## Protein changes in primary mouse myoblasts after 24 h of ERK1/2 inhibition (rows 1–351 of 702)

Primary myoblasts isolated from mouse gastrocnemius were kept in growth medium and treated for 24 h with 1 µM SCH772984, a selective ERK1/2 inhibitor, or with DMSO vehicle. In these cells, ERK1/2 inhibition is enough to trigger rapid exit from proliferation, terminal differentiation into myocytes and then fusion into myotubes, even without serum withdrawal.

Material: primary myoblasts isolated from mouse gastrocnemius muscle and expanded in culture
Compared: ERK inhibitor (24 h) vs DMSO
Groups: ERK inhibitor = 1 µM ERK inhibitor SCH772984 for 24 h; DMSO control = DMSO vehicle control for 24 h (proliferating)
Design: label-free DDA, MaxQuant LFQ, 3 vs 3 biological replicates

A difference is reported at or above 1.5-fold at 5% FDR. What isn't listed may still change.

Of 3930 proteins tested, 398 were higher and 304 lower in “ERK inhibitor” than in “DMSO control”.

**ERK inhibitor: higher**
Nrap – Nebulin-related-anchoring protein: 120×, 3/3 agree
Ablim1 – Actin-binding LIM protein 1: 100×, 3/3 agree
Ryr1 – Ryanodine receptor 1: 74×, 3/3 agree
1110002E22Rik – Uncharacterized protein C4orf54 homolog: 70×, 3/3 agree
Myom3 – Myomesin-3: 59×, 3/3 agree
Tor3a – Torsin-3A: 58×, 3/3 agree
Klhl31 – Kelch-like protein 31: 56×, 3/3 agree
Myom1 – Myomesin-1: 47×, 3/3 agree
Sntb1 – Beta-1-syntrophin: 46×, 3/3 agree
C1qtnf3 – Complement C1q tumor necrosis factor-related protein 3: 41×, 3/3 agree
Klhl40 – Kelch-like protein 40: 30×, 3/3 agree
Tmod1 – Tropomodulin-1: 28×, 3/3 agree
Dysf – Dysferlin: 28×, 3/3 agree
Lmod2 – Leiomodin-2: 25×, 3/3 agree
Myh8 – Myosin-8: 25×, 3/3 agree
Coq8a – Atypical kinase COQ8A, mitochondrial: 24×, 3/3 agree
Mybpc1 – Myosin-binding protein C, slow-type: 23×, 3/3 agree
Mybph – Myosin-binding protein H: 21×, 3/3 agree
Hrc – Histidine rich calcium binding protein: 21×, 3/3 agree
Ephb2 – Ephrin type-B receptor 2: 20×, 3/3 agree
Ldb3 – LIM domain-binding protein 3: 20×, 3/3 agree
Cacng1 – Voltage-dependent calcium channel gamma-1 subunit: 20×, 3/3 agree
Nid2 – Nidogen-2: 18×, 3/3 agree
Capn6 – Calpain-6: 17×, 3/3 agree
Myom2 – Myomesin 2: 16×, 3/3 agree
Klhl41 – Kelch-like protein 41: 15×, 3/3 agree
Tnni2 – Troponin I, fast skeletal muscle: 14×, 3/3 agree
Synpo2 – Synaptopodin-2: 14×, 3/3 agree
Cspg4 – Chondroitin sulfate proteoglycan 4: 14×, 3/3 agree
Sgcg – Gamma-sarcoglycan: 13×, 3/3 agree
St8sia2 – Alpha-2,8-sialyltransferase 8B: 13×, 3/3 agree
Fbln2 – Fibulin-2: 12×, 3/3 agree
Smyd1 – Histone-lysine N-methyltransferase Smyd1: 12×, 3/3 agree
Npnt – Nephronectin: 12×, 3/3 agree
Mymx – Protein myomixer: 12×, 3/3 agree
Neb – Nebulin: 11×, 3/3 agree
Actn2 – Alpha-actinin-2: 11×, 3/3 agree
Unc45b – Protein unc-45 homolog B: 11×, 3/3 agree
Tnnc2 – Troponin C, skeletal muscle: 11×, 3/3 agree
Myl11 – Myosin regulatory light chain 11: 11×, 3/3 agree
Myl4 – Myosin light chain 4: 10×, 3/3 agree
Myl1 – Myosin light chain 1/3, skeletal muscle isoform: 10×, 3/3 agree
Tnnt3 – Troponin T, fast skeletal muscle: 9.7×, 3/3 agree
Tnni1 – Troponin I, slow skeletal muscle: 9.6×, 3/3 agree
Synpo2l – Synaptopodin 2-like protein: 9.6×, 3/3 agree
Srl – Sarcalumenin: 9.4×, 3/3 agree
Casq2 – Calsequestrin-2: 9.3×, 3/3 agree
Trim72 – Tripartite motif-containing protein 72: 9.2×, 3/3 agree
Tnnt2 – Troponin T, cardiac muscle: 9.1×, 3/3 agree
Myh3 – Myosin-3: 9.1×, 3/3 agree
Hspb8 – Heat shock protein beta-8: 9×, 3/3 agree
Myh7 – Myosin-7: 8.6×, 3/3 agree
Enah – Protein enabled homolog: 8.3×, 3/3 agree
Cavin4 – Caveolae-associated protein 4: 8.3×, 3/3 agree
Atp2b4 – Plasma membrane calcium-transporting ATPase 4: 8.2×, 3/3 agree
Tmem38b – Trimeric intracellular cation channel type B: 8.2×, 3/3 agree
Acta1 – Actin, alpha skeletal muscle: 8.1×, 3/3 agree
Myh2 – Myosin-2: 8.1×, 3/3 agree
Lox – Protein-lysine 6-oxidase: 8×, 3/3 agree
Atp2a3 – Sarcoplasmic/endoplasmic reticulum calcium ATPase 3: 7.9×, 3/3 agree
Col1a1 – Collagen alpha-1(I) chain: 7.9×, 3/3 agree
Coro6 – Coronin-6: 7.6×, 3/3 agree
Myl6b – Myosin light chain 6B: 7.6×, 3/3 agree
Actn3 – Alpha-actinin-3: 7.6×, 3/3 agree
Lmo7 – LIM domain only 7: 7.5×, 3/3 agree
Obscn – Obscurin: 7.4×, 3/3 agree
Tnnc1 – Troponin C, slow skeletal and cardiac muscles: 7.4×, 3/3 agree
Cgref1 – Cell growth regulator with EF hand domain protein 1: 7.2×, 3/3 agree
Atp2a1 – Sarcoplasmic/endoplasmic reticulum calcium ATPase 1: 7×, 3/3 agree
Ttn – Titin: 6.8×, 3/3 agree
Ptgis – Prostacyclin synthase: 6.7×, 3/3 agree
Tpm2 – Tropomyosin beta chain: 6.5×, 3/3 agree
Pacsin3 – Protein kinase C and casein kinase II substrate protein 3: 6.5×, 3/3 agree
Trim55 – Tripartite motif-containing 55: 6.4×, 3/3 agree
Col12a1 – Collagen alpha-1(XII) chain: 6.4×, 3/3 agree
Cav3 – Caveolin-3: 6.3×, 3/3 agree
Dlgap4 – Disks large-associated protein 4: 6.3×, 3/3 agree
Xirp1 – Xin actin-binding repeat-containing protein 1: 6.1×, 3/3 agree
Actc1 – Actin, alpha cardiac muscle 1: 6.1×, 3/3 agree
Sgca – Alpha-sarcoglycan: 6×, 3/3 agree
Cdc42bpa – Serine/threonine-protein kinase MRCK alpha: 6×, 3/3 agree
Xirp2 – Xin actin-binding repeat-containing protein 2: 5.9×, 3/3 agree
Igf2 – Insulin-like growth factor 2: 5.8×, 3/3 agree
Stbd1 – Starch-binding domain-containing protein 1: 5.7×, 3/3 agree
Obsl1 – Obscurin-like protein 1: 5.6×, 3/3 agree
Pdlim3 – PDZ and LIM domain protein 3: 5.5×, 3/3 agree
Dpep1 – Dipeptidase 1: 5.5×, 3/3 agree
Hspb7 – Heat shock protein beta-7: 5.4×, 3/3 agree
Eppk1 – Epiplakin: 5.2×, 3/3 agree
Rras – Ras-related protein R-Ras: 5.2×, 3/3 agree
Smim11 – Small integral membrane protein 11: 5.1×, 3/3 agree
Hsd17b7 – 3-keto-steroid reductase/17-beta-hydroxysteroid dehydrogenase 7: 5×, 3/3 agree
Palld – Palladin: 4.8×, 3/3 agree
Hspb2 – Heat shock protein beta-2: 4.8×, 3/3 agree
Ncam1 – Neural cell adhesion molecule 1: 4.7×, 3/3 agree
Tnnt1 – Troponin T, slow skeletal muscle: 4.6×, 3/3 agree
Syne1 – Nesprin-1: 4.5×, 3/3 agree
Fbn1 – Fibrillin-1: 4.5×, 2/2 agree
Vps13d – Vacuolar protein sorting 13D: 4.5×, 3/3 agree
Agpat3 – 1-acyl-sn-glycerol-3-phosphate acyltransferase gamma: 4.5×, 3/3 agree
Dclk1 – Serine/threonine-protein kinase DCLK1: 4.4×, 3/3 agree
Lrp4 – Low-density lipoprotein receptor-related protein 4: 4.2×, 3/3 agree
Mospd1 – Motile sperm domain-containing protein 1: 4.1×, 3/3 agree
Suox – Sulfite oxidase, mitochondrial: 4.1×, 3/3 agree
Uri1 – Unconventional prefoldin RPB5 interactor: 4.1×, 3/3 agree
Dhrs7 – Dehydrogenase/reductase SDR family member 7: 4×, 3/3 agree
Znf568 – Zinc finger protein 568: 4×, 3/3 agree
Tubb3 – Tubulin beta-3 chain: 3.9×, 3/3 agree
Cdh13 – Cadherin-13: 3.9×, 3/3 agree
Serpine1 – Plasminogen activator inhibitor 1: 3.8×, 3/3 agree
Lima1 – LIM domain and actin-binding protein 1: 3.8×, 3/3 agree
Jsrp1 – Junctional sarcoplasmic reticulum protein 1: 3.8×, 3/3 agree
Myo18a – Unconventional myosin-XVIIIa: 3.8×, 3/3 agree
Macf1 – Microtubule-actin cross-linking factor 1, isoforms 1/2/3/4: 3.8×, 3/3 agree
Des – Desmin: 3.8×, 3/3 agree
Lama2 – Laminin subunit alpha-2: 3.7×, 3/3 agree
Musk – Muscle, skeletal receptor tyrosine-protein kinase: 3.7×, 3/3 agree
Sun1 – SUN domain-containing protein 1: 3.6×, 3/3 agree
Smpdl3a – Cyclic GMP-AMP phosphodiesterase SMPDL3A: 3.6×, 3/3 agree
Fyn – Tyrosine-protein kinase Fyn: 3.6×, 3/3 agree
Tmem119 – Transmembrane protein 119: 3.5×, 3/3 agree
Pvr – Poliovirus receptor: 3.5×, 3/3 agree
Emp2 – Epithelial membrane protein 2: 3.4×, 3/3 agree
H2-K1 – H-2 class I histocompatibility antigen, K-B alpha chain: 3.3×, 3/3 agree
Stim1 – Stromal interaction molecule 1: 3.3×, 3/3 agree
Agl – Glycogen debranching enzyme: 3.3×, 3/3 agree
Nexn – Nexilin: 3.3×, 3/3 agree
Tpm1 – Tropomyosin alpha-1 chain: 3.3×, 3/3 agree
Baiap2l1 – BAR/IMD domain-containing adapter protein 2-like 1: 3.2×, 3/3 agree
Nsdhl – Sterol-4-alpha-carboxylate 3-dehydrogenase, decarboxylating: 3.2×, 3/3 agree
Mypn – Myopalladin: 3.2×, 3/3 agree
Hspb1 – Heat shock protein beta-1: 3.2×, 3/3 agree
Bmp1 – Bone morphogenetic protein 1: 3.2×, 3/3 agree
Hspa1a/Hspa1b – Heat shock 70 kDa protein 1A: 3.2×, 3/3 agree
Arl6ip5 – PRA1 family protein 3: 3.1×, 3/3 agree

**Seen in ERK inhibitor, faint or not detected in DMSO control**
Ccn2 – CCN family member 2: 3/3 replicates
Cacnb1 – Voltage-dependent L-type calcium channel subunit beta-1: 3/3 replicates
Casz1 – Zinc finger protein castor homolog 1: 3/3 replicates
Trpv2 – Transient receptor potential cation channel subfamily V member 2: 3/3 replicates
Myoz2 – Myozenin-2: 3/3 replicates
Smtn – Smoothelin: 3/3 replicates
Angpt2 – Angiopoietin-2: 3/3 replicates
Sema3d – Semaphorin-3D: 3/3 replicates
Slc16a3 – Monocarboxylate transporter 4: 3/3 replicates
Jam2 – Junctional adhesion molecule B: 3/3 replicates
Tm7sf2 – Delta(14)-sterol reductase TM7SF2: 3/3 replicates
Anxa8 – Annexin A8: 3/3 replicates
Slc2a6 – Solute carrier family 2, facilitated glucose transporter member 6: 3/3 replicates

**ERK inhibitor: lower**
Vcam1 – Vascular cell adhesion protein 1: 52×, 3/3 agree
Slc5a3 – Sodium/myo-inositol cotransporter: 49×, 2/2 agree
Mki67 – Proliferation marker protein Ki-67: 33×, 3/3 agree
Rasa1 – Ras GTPase-activating protein 1: 20×, 3/3 agree
Alcam – CD166 antigen: 16×, 3/3 agree
Dnmt1 – DNA (cytosine-5)-methyltransferase 1: 14×, 3/3 agree
Pml – Protein PML: 14×, 3/3 agree
Tns3 – Tensin-3: 11×, 3/3 agree
Tpbg – Trophoblast glycoprotein: 9.1×, 3/3 agree
Smc4 – Structural maintenance of chromosomes protein 4: 8.9×, 3/3 agree
LRWD1 – Leucine-rich repeat and WD repeat-containing protein 1: 8.8×, 2/2 agree
Uhrf1 – E3 ubiquitin-protein ligase UHRF1: 7.6×, 3/3 agree
Ncapd2 – Condensin complex subunit 1: 7.2×, 3/3 agree
Mest – Mesoderm-specific transcript protein: 7.2×, 3/3 agree
Cdk1 – Cyclin-dependent kinase 1: 6.6×, 3/3 agree
Zmym2 – Zinc finger MYM-type protein 2: 6.4×, 3/3 agree
Steap2 – Metalloreductase STEAP2: 5.7×, 2/2 agree
Lsg1 – Large subunit GTPase 1 homolog: 5.7×, 3/3 agree
Cdk2ap1/Cdk2ap2 – Cyclin-dependent kinase 2-associated protein 1: 5.6×, 3/3 agree
Sin3a – Paired amphipathic helix protein Sin3a: 5.5×, 3/3 agree
Nmes1 – Normal mucosa of esophagus-specific gene 1 protein: 4.8×, 3/3 agree
Plau – Urokinase-type plasminogen activator: 4.7×, 3/3 agree
Rfc1 – Replication factor C subunit 1: 4.3×, 2/2 agree
Mak16 – Protein MAK16 homolog: 4.1×, 3/3 agree
Cxadr – Coxsackievirus and adenovirus receptor homolog: 4×, 2/2 agree
Rfc2 – Replication factor C subunit 2: 4×, 2/2 agree
Ncapg – Non-SMC condensin I complex, subunit G: 4×, 3/3 agree
Stmn1 – Stathmin: 4×, 3/3 agree
Nol8 – Nucleolar protein 8: 3.9×, 3/3 agree
Rnf2 – E3 ubiquitin-protein ligase RING2: 3.8×, 3/3 agree
Baiap2 – BAR/IMD domain-containing adapter protein 2: 3.7×, 2/2 agree
Hmgb2 – High mobility group protein B2: 3.7×, 3/3 agree
Smc2 – Structural maintenance of chromosomes protein 2: 3.7×, 3/3 agree
Umps – Uridine 5'-monophosphate synthase: 3.5×, 3/3 agree
Plscr1 – Phospholipid scramblase 1: 3.5×, 3/3 agree
Ppp2r1b – Serine/threonine-protein phosphatase 2A 65 kDa regulatory subunit A beta isoform: 3.4×, 2/2 agree
Ncor2 – Nuclear receptor corepressor 2: 3.3×, 3/3 agree
Polr1b – DNA-directed RNA polymerase I subunit RPA2: 3.3×, 2/2 agree
Trp53i11 – Tumor protein p53-inducible protein 11: 3.2×, 3/3 agree
Srsf9 – Serine/arginine-rich splicing factor 9: 3.2×, 3/3 agree
Rbpms2 – RNA-binding protein with multiple splicing 2: 3.2×, 3/3 agree
Ncaph – Condensin complex subunit 2: 3.2×, 3/3 agree
Zmynd8 – Zinc finger, MYND-type containing 8: 3.2×, 2/2 agree
Irf2bp2 – Interferon regulatory factor 2-binding protein 2: 3.2×, 3/3 agree
Top2a – DNA topoisomerase 2-alpha: 3.2×, 3/3 agree
Urb1 – Nucleolar pre-ribosomal-associated protein 1: 3.2×, 3/3 agree
Cdk4 – Cyclin-dependent kinase 4: 3.2×, 3/3 agree
Suz12 – Polycomb protein Suz12: 3.1×, 2/2 agree
Abcb1b/Abcb1a – ATP-dependent translocase ABCB1: 3×, 3/3 agree
Pcna – Proliferating cell nuclear antigen: 3×, 3/3 agree
Psat1 – Phosphoserine aminotransferase: 3×, 3/3 agree
Paxbp1 – PAX3- and PAX7-binding protein 1: 3×, 3/3 agree
Axl – Tyrosine-protein kinase receptor UFO: 3×, 3/3 agree
Utp20 – Small subunit processome component 20 homolog: 2.9×, 3/3 agree
Kif23 – Kinesin-like protein KIF23: 2.9×, 3/3 agree
Znf622 – Cytoplasmic 60S subunit biogenesis factor ZNF622: 2.9×, 2/2 agree
Gja1 – Gap junction alpha-1 protein: 2.9×, 2/2 agree
Nol11 – Nucleolar protein 11: 2.9×, 3/3 agree
H3-3a/H3-5 – Histone H3.3: 2.9×, 3/3 agree
Kpna2 – Importin subunit alpha-1: 2.9×, 3/3 agree
Trrap – Transformation/transcription domain-associated protein: 2.8×, 3/3 agree
Mad2l1 – Mitotic spindle assembly checkpoint protein MAD2A: 2.8×, 3/3 agree
Rasa3 – Ras GTPase-activating protein 3: 2.7×, 3/3 agree
Dcaf13 – DDB1- and CUL4-associated factor 13: 2.7×, 3/3 agree
Mre11 – Double-strand break repair protein MRE11: 2.7×, 3/3 agree
Dapk2 – Death-associated protein kinase 2: 2.7×, 3/3 agree
Wdr74 – WD repeat-containing protein 74: 2.7×, 3/3 agree
Gnai3 – Guanine nucleotide-binding protein G(i) subunit alpha-3: 2.7×, 3/3 agree
Fsaf1 – 40S small subunit processome assembly factor 1: 2.7×, 3/3 agree
Nob1 – RNA-binding protein NOB1: 2.6×, 2/2 agree
Mdn1 – Midasin: 2.6×, 3/3 agree
Rpa1 – Replication protein A 70 kDa DNA-binding subunit: 2.5×, 3/3 agree
Utp4 – U3 small nucleolar RNA-associated protein 4 homolog: 2.5×, 3/3 agree
Hat1 – Histone acetyltransferase type B catalytic subunit: 2.5×, 3/3 agree
Med15 – Mediator of RNA polymerase II transcription subunit 15: 2.5×, 3/3 agree
Polr2j – DNA-directed RNA polymerase II subunit RPB11: 2.5×, 2/2 agree
Cdk13 – Cyclin-dependent kinase 13: 2.5×, 3/3 agree
Ehmt2 – Histone-lysine N-methyltransferase EHMT2: 2.5×, 3/3 agree
Peg3 – Paternally-expressed gene 3 protein: 2.5×, 3/3 agree
Utp15 – U3 small nucleolar RNA-associated protein 15 homolog: 2.5×, 3/3 agree
Col18a1 – Collagen alpha-1(XVIII) chain: 2.4×, 3/3 agree
Ppil3 – Peptidyl-prolyl cis-trans isomerase-like 3: 2.4×, 2/2 agree
Ppp1r8 – Nuclear inhibitor of protein phosphatase 1: 2.4×, 3/3 agree
Ddx52 – Probable ATP-dependent RNA helicase DDX52: 2.4×, 3/3 agree
Med24 – Mediator of RNA polymerase II transcription subunit 24: 2.4×, 3/3 agree
Odf2l – Protein BCAP: 2.4×, 3/3 agree
Epha2 – Ephrin type-A receptor 2: 2.4×, 3/3 agree
Jun – Transcription factor Jun: 2.4×, 3/3 agree
Utp6 – U3 small nucleolar RNA-associated protein 6 homolog: 2.4×, 3/3 agree
Fndc3a – Fibronectin type-III domain-containing protein 3A: 2.4×, 3/3 agree
Mapk1 – Mitogen-activated protein kinase 1: 2.4×, 3/3 agree
Phf6 – PHD finger protein 6: 2.4×, 3/3 agree
Ola1 – Obg-like ATPase 1: 2.4×, 3/3 agree
Pfkl – ATP-dependent 6-phosphofructokinase, liver type: 2.4×, 3/3 agree
Rpa3 – Replication protein A 14 kDa subunit: 2.4×, 3/3 agree
Nup188 – Nucleoporin NUP188: 2.4×, 3/3 agree
Gtf3c1 – General transcription factor 3C polypeptide 1: 2.3×, 3/3 agree
Gtf3c2 – General transcription factor 3C polypeptide 2: 2.3×, 3/3 agree
Bms1 – BMS1 homolog, ribosome assembly protein (Yeast): 2.3×, 3/3 agree
Urb2 – URB2 ribosome biogenesis 2 homolog (S. cerevisiae): 2.3×, 3/3 agree
Utp23 – rRNA-processing protein UTP23 homolog: 2.3×, 3/3 agree
Dut – Deoxyuridine 5'-triphosphate nucleotidohydrolase: 2.2×, 3/3 agree
Adnp – Activity-dependent neuroprotector homeobox protein: 2.2×, 3/3 agree
Map4k4 – Mitogen-activated protein kinase kinase kinase kinase 4: 2.2×, 3/3 agree
Ifitm3 – Interferon-induced transmembrane protein 3: 2.2×, 3/3 agree
Asns – Asparagine synthetase [glutamine-hydrolyzing]: 2.2×, 3/3 agree
Gart – Trifunctional purine biosynthetic protein adenosine-3: 2.2×, 3/3 agree
Plpp3 – Phospholipid phosphatase 3: 2.2×, 2/2 agree
Rcc2 – Protein RCC2: 2.2×, 3/3 agree
Hmgb1 – High mobility group protein B1: 2.2×, 3/3 agree
Polr2d – DNA-directed RNA polymerase II subunit RPB4: 2.2×, 3/3 agree
Tia1 – Cytotoxic granule associated RNA binding protein TIA1: 2.2×, 3/3 agree
Ints6 – Integrator complex subunit 6: 2.2×, 3/3 agree
Hmga1 – High mobility group protein HMG-I/HMG-Y: 2.2×, 3/3 agree
Baz1b – Tyrosine-protein kinase BAZ1B: 2.2×, 3/3 agree
Polr1d – DNA-directed RNA polymerases I and III subunit RPAC2: 2.1×, 3/3 agree
Wdr43 – WD repeat-containing protein 43: 2.1×, 3/3 agree
Heatr1 – HEAT repeat-containing protein 1: 2.1×, 3/3 agree
Hk2 – Hexokinase-2: 2.1×, 3/3 agree
Wdr75 – WD repeat-containing protein 75: 2.1×, 3/3 agree
Rad50 – DNA repair protein RAD50: 2.1×, 3/3 agree
Wdr36 – WD repeat domain 36: 2.1×, 3/3 agree
Nol10 – Nucleolar protein 10: 2.1×, 3/3 agree
Ddx18 – ATP-dependent RNA helicase DDX18: 2.1×, 3/3 agree
Tspan4 – Tetraspanin-4: 2.1×, 2/2 agree
Rbbp7 – Histone-binding protein RBBP7: 2.1×, 3/3 agree
Cse1l – Exportin-2: 2.1×, 3/3 agree
Soat1 – Sterol O-acyltransferase 1: 2.1×, 3/3 agree
Phgdh – D-3-phosphoglycerate dehydrogenase: 2.1×, 3/3 agree
Plxna1 – Plexin-A1: 2.1×, 3/3 agree
Nip7 – 60S ribosome subunit biogenesis protein NIP7 homolog: 2.1×, 3/3 agree
Ermp1 – Endoplasmic reticulum metallopeptidase 1: 2.1×, 3/3 agree
Dpf2 – Zinc finger protein ubi-d4: 2.1×, 3/3 agree
Ddx47 – Probable ATP-dependent RNA helicase DDX47: 2.1×, 3/3 agree
Ranbp1 – Ran-specific GTPase-activating protein: 2×, 3/3 agree

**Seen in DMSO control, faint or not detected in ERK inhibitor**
Spp1 – Osteopontin: 3/3 replicates
Arid2 – AT-rich interactive domain-containing protein 2: 3/3 replicates
Kifc1 – Kinesin-like protein KIFC1: 3/3 replicates
Eps8 – Epidermal growth factor receptor kinase substrate 8: 3/3 replicates
Znf280c – Zinc finger protein 280C: 3/3 replicates
Fosl1 – Fos-related antigen 1: 3/3 replicates
Notch1 – Neurogenic locus notch homolog protein 1: 3/3 replicates
Gal – Galanin peptides: 3/3 replicates
Fgfr4 – Fibroblast growth factor receptor 4: 3/3 replicates
Tpx2 – Targeting protein for Xklp2: 3/3 replicates
Tyw1 – S-adenosyl-L-methionine-dependent tRNA 4-demethylwyosine synthase TYW1: 3/3 replicates
Cdc42ep1 – Cdc42 effector protein 1: 3/3 replicates
Milr1 – Allergin-1: 3/3 replicates
Zfp384 – Zinc finger protein 384: 3/3 replicates
Sema7a – Semaphorin-7A: 3/3 replicates
Nefm – Neurofilament medium polypeptide: 3/3 replicates
Anapc7 – Anaphase-promoting complex subunit 7: 3/3 replicates
Dnph1 – 5-hydroxymethyl-dUMP N-hydrolase: 3/3 replicates
Sdc4 – Syndecan-4: 3/3 replicates
Cdc27 – Cell division cycle protein 27 homolog: 3/3 replicates
Sntb2 – Beta-2-syntrophin: 3/3 replicates
Znf148 – Zinc finger protein 148: 3/3 replicates
Racgap1 – Rac GTPase-activating protein 1: 3/3 replicates
Cdca8 – Borealin: 3/3 replicates
Cdc26 – Anaphase-promoting complex subunit CDC26: 3/3 replicates
Chaf1b – Chromatin assembly factor 1 subunit B: 3/3 replicates
Cobll1 – Cordon-bleu protein-like 1: 3/3 replicates
Hsbp1 – Heat shock factor-binding protein 1: 3/3 replicates
Wdr89 – WD repeat-containing protein 89: 3/3 replicates
Dok1 – Docking protein 1: 3/3 replicates
Ppat – Amidophosphoribosyltransferase: 3/3 replicates
Cdkn2b – Cyclin-dependent kinase 4 inhibitor B: 3/3 replicates
Incenp – Inner centromere protein: 3/3 replicates
Tyms – Thymidylate synthase: 3/3 replicates
Anln – Anillin: 3/3 replicates
Taf5l – TAF5-like RNA polymerase II p300/CBP-associated factor-associated factor 65 kDa subunit 5L: 3/3 replicates
Selenoh – Selenoprotein H: 3/3 replicates
Itprip – Inositol 1,4,5-trisphosphate receptor-interacting protein: 3/3 replicates
Vps25 – Vacuolar protein-sorting-associated protein 25: 3/3 replicates
Gnai1 – Guanine nucleotide-binding protein G(i) subunit alpha-1: 3/3 replicates
Commd2 – COMM domain-containing protein 2: 3/3 replicates
Phactr4 – Phosphatase and actin regulator 4: 3/3 replicates
Cks2 – Cyclin-dependent kinases regulatory subunit 2: 3/3 replicates
Mphosph8 – M-phase phosphoprotein 8: 3/3 replicates
Slc20a1 – Sodium-dependent phosphate transporter 1: 3/3 replicates
Znhit6 – Box C/D snoRNA protein 1: 3/3 replicates
Chtf18 – Chromosome transmission fidelity protein 18 homolog: 3/3 replicates
Patz1/Maz – POZ (BTB) and AT hook-containing zinc finger 1: 3/3 replicates
Zmat3 – Zinc finger matrin-type protein 3: 3/3 replicates
Slc30a4 – Probable proton-coupled zinc antiporter SLC30A4: 3/3 replicates
Lig1 – DNA ligase 1: 3/3 replicates
Kif20a – Kinesin-like protein KIF20A: 3/3 replicates
Fpgs – Folylpolyglutamate synthase, mitochondrial: 3/3 replicates
Csnk1e – Casein kinase I isoform epsilon: 3/3 replicates
Trip13 – Pachytene checkpoint protein 2 homolog: 3/3 replicates
Osbpl11 – Oxysterol-binding protein-related protein 11: 3/3 replicates
Evi2a – Protein EVI2A: 3/3 replicates
Phf10 – PHD finger protein 10: 3/3 replicates
Qtrt1 – Queuine tRNA-ribosyltransferase catalytic subunit 1: 3/3 replicates
Znf462 – Zinc finger protein 462: 3/3 replicates
Suds3 – Sin3 histone deacetylase corepressor complex component SDS3: 3/3 replicates
Phc2 – Polyhomeotic-like protein 2: 3/3 replicates
Spin1 – Spindlin-1: 3/3 replicates
Orc2 – Origin recognition complex subunit 2: 3/3 replicates
Aarsd1 – Alanyl-tRNA editing protein Aarsd1: 3/3 replicates
Mterf3 – Transcription termination factor 3, mitochondrial: 3/3 replicates
Slc25a30 – Kidney mitochondrial carrier protein 1: 3/3 replicates
Toe1 – Target of EGR1 protein 1: 3/3 replicates

Proteins that rise are largely sarcomeric and excitation–contraction coupling components, such as the myomesins, neonatal myosin Myh8, fast troponin I, Ryr1 and Cacng1, together with the muscle-specific Kelch proteins Klhl31, Klhl40 and Klhl41. Proteins that fall include Ki-67, Cdk1, condensin subunits, UHRF1 and Dnmt1, and Notch1 and Fgfr4 were detected only in the controls, consistent with cell-cycle exit and differentiation. Cultures at 24 h are likely a mix of cells at different stages of differentiation and fusion.